# Gallus gallus GLB1 Beta-galactosidase

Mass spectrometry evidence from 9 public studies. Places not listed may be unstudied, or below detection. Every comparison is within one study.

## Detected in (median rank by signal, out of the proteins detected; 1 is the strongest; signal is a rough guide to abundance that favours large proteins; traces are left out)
- blood plasma: no. 360 of 660 (1 study)
- bursa of Fabricius (Gallus gallus with Reticuloendotheliosis virus): no. 1200 of 5600 (1 study)
- embryonic fibroblasts: no. 870 of 2300 (1 study)
- DT40 cells: no. 1400 of 6100 (1 study)
- brain: no. 1500 of 6300 (1 study)
- midbrain: no. 1500 of 5800 (1 study)
- liver: no. 1800 of 5300 (1 study)
- chondrogenic micromass culture: no. 2100 of 5900 (1 study)

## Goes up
- chondrogenic micromass cultures from chicken embryonic limb bud chondroprogenitor cells | day 15 vs day 1 of chondrogenic culture | 14x (n=3)
- chondrogenic micromass cultures from chicken embryonic limb bud chondroprogenitor cells | day 6 vs day 1 of chondrogenic culture | 5.3x (n=3)

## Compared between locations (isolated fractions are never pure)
- Gallus gallus embryo cells | migrasomes (collagen) vs cell body | 2.3x higher (n=3)
- Gallus gallus embryo cells | migrasomes (trypsin) vs cell body | 2.5x higher (n=2)